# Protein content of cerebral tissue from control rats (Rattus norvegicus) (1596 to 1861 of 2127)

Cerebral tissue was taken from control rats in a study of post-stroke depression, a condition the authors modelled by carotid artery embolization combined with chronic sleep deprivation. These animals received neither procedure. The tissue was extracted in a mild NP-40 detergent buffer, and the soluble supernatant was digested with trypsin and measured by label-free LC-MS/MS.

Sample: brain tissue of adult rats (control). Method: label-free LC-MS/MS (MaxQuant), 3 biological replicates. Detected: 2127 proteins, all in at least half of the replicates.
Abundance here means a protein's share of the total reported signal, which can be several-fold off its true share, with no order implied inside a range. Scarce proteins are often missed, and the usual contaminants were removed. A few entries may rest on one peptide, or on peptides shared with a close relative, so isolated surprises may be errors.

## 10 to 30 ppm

| Gene | Name |
| --- | --- |
| A0A096MJW5 |  |
| A0A0G2JY69 |  |
| A0A0G2JYC6 |  |
| AABR07026291.1 | Ac1288 |
| Abhd14b | Putative protein-lysine deacylase ABHD14B |
| Abhd16a | Phosphatidylserine lipase ABHD16A |
| AC139642.2 | Uncharacterized protein |
| Acadvl | Very long-chain specific acyl-CoA dehydrogenase, mitochondrial |
| Acbd6 | Acyl-CoA-binding domain-containing protein 6 |
| Agfg2 | ArfGAP with FG repeats 2 |
| Ahnak | AHNAK nucleoprotein |
| Aimp2 | Aminoacyl tRNA synthase complex-interacting multifunctional protein 2 |
| Akap12 | A-kinase anchor protein 12 |
| Alad | Delta-aminolevulinic acid dehydratase |
| Aldh3a2 | Aldehyde dehydrogenase family 3 member A2 |
| Ampd2 | AMP deaminase 2 |
| Ankfy1 | Rabankyrin-5 |
| Ap3s2 | Adaptor related protein complex 3 subunit sigma 2 |
| Apba1 | Amyloid-beta A4 precursor protein-binding family A member 1 |
| Aplp1 | Amyloid beta precursor like protein 1 |
| Arfgef2 | Brefeldin A-inhibited guanine nucleotide-exchange protein 2 |
| Arfip2 | Arfaptin-2 |
| Asmtl | Acetylserotonin O-methyltransferase-like |
| Bles03 | UPF0696 protein C11orf68 homolog |
| Bola2 | BolA-like protein 2 |
| Bpgm | Phosphoglycerate mutase |
| Bub3 | BUB3 mitotic checkpoint protein |
| Bzw1 | eIF5-mimic protein 2 |
| Cadm1 | Cell adhesion molecule 1 |
| Cadps2 | Calcium dependent secretion activator 2 |
| Calu | Calumenin |
| Capza1 | F-actin-capping protein subunit alpha-1 |
| Carmil2 | Capping protein regulator and myosin 1 linker 2 |
| Ccdc6 | Coiled-coil domain containing 6 |
| Cdc42bpb | Serine/threonine-protein kinase MRCK beta |
| Cdh13 | Cadherin-13 |
| Cdk18 | cyclin-dependent kinase |
| Chgb | Secretogranin-1 |
| Cntnap1 | Contactin-associated protein 1 |
| Cope | Coatomer subunit epsilon |
| Creld1 | Protein disulfide isomerase Creld1 |
| Ctnna2 | Catenin alpha-2 |
| Ctnnd2 | Catenin delta 2 |
| Cul4b | Cullin-4B |
| D3ZTB5 |  |
| D4A5V8 |  |
| D4ACV3 |  |
| Dclk2 | Serine/threonine-protein kinase DCLK2 |
| Ddx5 | Probable ATP-dependent RNA helicase DDX5 |
| Denr | Density-regulated protein |
| Dgkh | Diacylglycerol kinase |
| Dip2b | Disco-interacting protein 2 homolog B |
| Dnaja4 | DnaJ (Hsp40) homolog, subfamily A, member 4 |
| Dnajb2 | LOC689593 protein |
| Dnajb4 | DnaJ heat shock protein family (Hsp40) member B4 |
| Echdc1 | Ethylmalonyl-CoA decarboxylase |
| Eif1ax | Eukaryotic translation initiation factor 4C |
| Eif3f | Eukaryotic translation initiation factor 3 subunit F |
| Eif3g | Eukaryotic translation initiation factor 3 subunit G |
| Elp2 | Elongator complex protein 2 |
| Enpp5 | Ectonucleotide pyrophosphatase/phosphodiesterase family member 5 |
| Eri3 | ERI1 exoribonuclease 3 |
| Exoc5 | Exocyst complex component 5 |
| F1LN59 |  |
| Fam136a | Protein FAM136A |
| Fdxr | NADPH:adrenodoxin oxidoreductase, mitochondrial |
| Fech | Ferrochelatase |
| Fgb | Fibrinogen beta chain |
| Flot2 | Flotillin |
| Fn3k | protein-ribulosamine 3-kinase |
| Fnbp1 | Formin-binding protein 1 |
| Frrs1l | DOMON domain-containing protein FRRS1L |
| Fxyd7 | FXYD domain-containing ion transport regulator 7 |
| G3V9D1 |  |
| Galk1 | Galactokinase |
| Gbe1 | 1,4-alpha-glucan branching enzyme |
| Gga3 | Golgi associated, gamma adaptin ear containing, ARF binding protein 3 |
| Gk | glycerol kinase |
| Glrx | Glutaredoxin-1 |
| Gmds | GDP-mannose 4,6 dehydratase |
| Gng12 | Guanine nucleotide-binding protein subunit gamma |
| Grm2 | Metabotropic glutamate receptor 2 |
| Grm3 | Metabotropic glutamate receptor 3 |
| Gsta6 | Glutathione S-transferase A6 |
| Gstz1 | Maleylacetoacetate isomerase |
| Hdac6 | Protein deacetylase HDAC6 |
| Hexb | Beta-hexosaminidase subunit beta |
| Hmox2 | Heme oxygenase 2 |
| Hnrnpa0 | Heterogeneous nuclear ribonucleoprotein A0 |
| Hsbp1 | Heat shock factor-binding protein 1 |
| Iah1 | Isoamyl acetate-hydrolyzing esterase 1 homolog |
| Ipcef1 | Interactor protein for cytohesin exchange factors 1 |
| Ipo9 | Importin 9 |
| Kif3a | Kinesin-like protein |
| Kif3b | Kinesin-like protein |
| Kpna3 | Importin subunit alpha |
| Ktn1 | Kinectin 1 |
| Kyat1 | Kynurenine--oxoglutarate transaminase 1 |
| Lrrc59 | Leucine-rich repeat-containing protein 59 |
| Map2k6 | mitogen-activated protein kinase kinase |
| Mark1 | Serine/threonine-protein kinase MARK1 |
| Matr3 | Matrin-3 |
| Mcee | Methylmalonyl CoA epimerase |
| Metap1 | Methionine aminopeptidase |
| Mfn2 | Mitofusin 2 |
| Mpp3 | MAGUK p55 subfamily member 3 |
| Mtdh | Protein LYRIC |
| Mtmr2 | Phosphatidylinositol-3,5-bisphosphate 3-phosphatase MTMR2 |
| Mul1 | Mitochondrial ubiquitin ligase activator of NFKB 1 |
| Naa15 | N(alpha)-acetyltransferase 15, NatA auxiliary subunit |
| Nampt | Nicotinamide phosphoribosyltransferase |
| Nfu1 | NFU1 iron-sulfur cluster scaffold homolog, mitochondrial |
| Nme3 | Nucleoside diphosphate kinase |
| Nmt2 | Glycylpeptide N-tetradecanoyltransferase |
| Nova2 | NOVA alternative splicing regulator 2 |
| Nploc4 | Nuclear protein localization protein 4 homolog |
| Ntrk2 | BDNF/NT-3 growth factors receptor |
| Nucks1 | Nuclear casein kinase and cyclin-dependent kinase substrate 1 |
| Nudcd3 | NudC domain-containing protein 3 |
| Paip1 | Polyadenylate-binding protein-interacting protein 1 |
| Pals2 | Protein associated with LIN7 2, MAGUK p55 family member |
| Pdap1 | 28 kDa heat- and acid-stable phosphoprotein |
| Pde6d | Retinal rod rhodopsin-sensitive cGMP 3',5'-cyclic phosphodiesterase subunit delta |
| Pdpk1 | 3-phosphoinositide-dependent protein kinase 1 |
| Pfdn5 | Prefoldin subunit 5 |
| Pfdn6 | Prefoldin subunit 6 |
| Plcl1 | Inactive phospholipase C-like protein 1 |
| Ptk2 | Focal adhesion kinase 1 |
| Q4V8E2 |  |
| Q5U2Q3 | Ester hydrolase C11orf54 homolog |
| Q5XIN4 |  |
| Q68FY4 |  |
| Q6IMX8 |  |
| Q6P685 |  |
| Rab3gap2 | Rab3 GTPase-activating protein non-catalytic subunit |
| Rab4b | Ras-related protein Rab-4B |
| Rabl6 | RAB, member RAS oncogene family-like 6 |
| Rac3 | Rac family small GTPase 3 |
| Rap2b | Ras-related protein Rap-2b |
| Rasa1 | Ras GTPase-activating protein 1 |
| Rasgrf2 | Ras-specific guanine nucleotide-releasing factor 2 |
| Rdx | Radixin |
| Reep1 | Receptor expression-enhancing protein |
| Rgs6 | Regulator of G-protein signaling 6 |
| Rhot1 | Mitochondrial Rho GTPase |
| Rraga | Ras-related GTP-binding protein A |
| Rragc | Ras-related GTP-binding protein |
| Scamp3 | Secretory carrier-associated membrane protein |
| Sdcbp | Syntenin-1 |
| Serpina3k | Serine protease inhibitor A3K |
| Shroom2 | Shroom family member 2 |
| Slc25a20 | Mitochondrial carnitine/acylcarnitine carrier protein |
| Slc25a46 | Mitochondrial outer membrane protein SLC25A46 |
| Snph | Syntaphilin |
| Snx1 | Sorting nexin-1 |
| Sort1 | Sortilin |
| Sparcl1 | SPARC-like protein 1 |
| Srgap2 | SLIT-ROBO Rho GTPase-activating protein 2 |
| Srpk2 | non-specific serine/threonine protein kinase |
| Ssb | Lupus La protein homolog |
| Tbc1d24 | TBC1 domain family member 24 |
| Tbca | Tubulin-specific chaperone A |
| Tcp11l1 | T-complex 11 like 1 |
| Tfg | RCG52996, isoform CRA_a |
| Timm50 | Mitochondrial import inner membrane translocase subunit TIM50 |
| Tnik | non-specific serine/threonine protein kinase |
| Tpp1 | Tripeptidyl-peptidase 1 |
| Tspan2 | Tetraspanin-2 |
| Tstd3 | LOC500420 protein |
| Txndc12 | Thioredoxin domain-containing protein 12 |
| Uggt1 | UDP-glucose:glycoprotein glucosyltransferase 1 |
| Vps28 | Vacuolar protein sorting-associated protein 28 homolog |
| Vps45 | Vacuolar protein sorting-associated protein 45 |
| Vps50 | Syndetin |
| Vps51 | Vacuolar protein sorting-associated protein 51 homolog |
| Wdfy1 | WD repeat and FYVE domain-containing protein 1 |
| Wdr77 | Methylosome protein WDR77 |
| Wipf3 | WAS/WASL-interacting protein family member 3 |
| Wnk2 | non-specific serine/threonine protein kinase |
| Znrd2 | Zinc ribbon domain containing 2 |
| Zwint | Outer kinetochore KNL1 complex subunit ZWINT |

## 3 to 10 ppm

| Gene or accession | Name |
| --- | --- |
| A0A0G2JUS0 |  |
| A0A0G2K613 |  |
| Amt | Aminomethyltransferase |
| Ankmy2 | Ankyrin repeat and MYND domain-containing protein 2 |
| Anxa11 | Annexin |
| Arf4 | ADP-ribosylation factor 4 |
| Atg3 | Ubiquitin-like-conjugating enzyme ATG3 |
| B5DFI9 |  |
| Braf | non-specific serine/threonine protein kinase |
| Cast | Calpastatin |
| Ccdc22 | Coiled-coil domain-containing protein 22 |
| Ccdc47 | PAT complex subunit CCDC47 |
| Chmp2b | Charged multivesicular body protein 2B |
| Chmp5 | Charged multivesicular body protein 5 |
| Clvs1 | Clavesin-1 |
| Ddc | Aromatic-L-amino-acid decarboxylase |
| Ddx19a | RNA helicase |
| Dis3l2 | DIS3-like exonuclease 2 |
| Dnaja3 | DnaJ heat shock protein family (Hsp40) member A3 |
| Dnajb1 | DnaJ (Hsp40) homolog, subfamily B, member 1 (Predicted), isoform CRA_b |
| Dnajb11 | DnaJ homolog subfamily B member 11 |
| Drg2 | Developmentally regulated GTP binding protein 2 |
| Eif3l | Eukaryotic translation initiation factor 3 subunit L |
| Elp3 | Elongator complex protein 3 |
| Erlin2 | Erlin-2 |
| Ero1a | ERO1-like protein alpha |
| Etf1 | Eukaryotic peptide chain release factor subunit 1 |
| Exoc3 | Exocyst complex component 3 |
| F1LNG5 |  |
| Faah | Fatty-acid amide hydrolase 1 |
| Fahd1 | Oxaloacetate tautomerase FAHD1, mitochondrial |
| G3V7F1 |  |
| Gna11 | Guanine nucleotide-binding protein subunit alpha |
| Hapln4 | Hyaluronan and proteoglycan link protein 4 |
| Hdac2 | Histone deacetylase 2 |
| Hepacam | Hepatic and glial cell adhesion molecule |
| Hnrnpf | Heterogeneous nuclear ribonucleoprotein F |
| Hnrnpl | Hnrnpl protein |
| Hpcal1 | Hippocalcin-like protein 1 |
| Hsdl1 | Inactive hydroxysteroid dehydrogenase-like protein 1 |
| Igh-6 | Igh-6 protein |
| Kifap3 | Kinesin-associated protein 3 |
| Lgals5 | Galectin-5 |
| Lrrp1 | Succinate dehydrogenase [ubiquinone] cytochrome b small subunit |
| Lztfl1 | Leucine zipper transcription factor-like protein 1 |
| Manf | Arginine-rich, mutated in early stage tumors (Predicted), isoform CRA_b |
| Mccc2 | Methylcrotonoyl-CoA carboxylase beta chain, mitochondrial |
| Mdp1 | Magnesium-dependent phosphatase 1 |
| Nfs1 | Cysteine desulfurase |
| Nos1 | Nitric oxide synthase 1 |
| Nrdc | Nardilysin convertase |
| Nucb1 | Nucleobindin-1 |
| Olfm1 | Noelin |
| Padi2 | Protein-arginine deiminase |
| Pcyt2 | Ethanolamine-phosphate cytidylyltransferase |
| Pfdn1 | Prefoldin subunit 1 |
| Pgrmc2 | Membrane-associated progesterone receptor component 2 |
| Pi4ka | Phosphatidylinositol 4-kinase alpha |
| Pmm2 | Phosphomannomutase |
| Ppp1r21 | Protein phosphatase 1 regulatory subunit 21 |
| Ppp1r9b | Neurabin-2 |
| Ppp2r5b | Serine/threonine-protein phosphatase 2A 56 kDa regulatory subunit beta isoform |
| Prodh | Proline dehydrogenase |
| Q56R20 |  |
| Q5U330 |  |
| Q68G48 |  |
| Q6IMX4 |  |
| Q6IN14 |  |
| Rab8a | small monomeric GTPase |
| Rasgrf1 | Ras-specific guanine nucleotide-releasing factor 1 |
| Rnf214 | Ring finger protein 214 |
| Rtca | RNA 3'-terminal phosphate cyclase |
| Ruvbl1 | RuvB-like 1 |
| Slc4a1 | Band 3 anion transport protein |
| Srsf4 | Serine and arginine rich splicing factor 4 |
| Stxbp5 | Syntaxin-binding protein 5 |
| Suclg2 | Succinate-CoA ligase subunit beta |
| Synrg | Synergin gamma |
| Tbc1d10b | TBC1 domain family, member 10b |
| Tbcd | Tubulin-specific chaperone D |
| Tmx1 | Thioredoxin-related transmembrane protein 1 |
| Tsnax | Translin-associated protein X |
| Ttc9 | Tetratricopeptide repeat domain 9 |
| Wasl | Actin nucleation-promoting factor WASL |
| Wdfy3 | WD repeat and FYVE domain-containing protein 3 |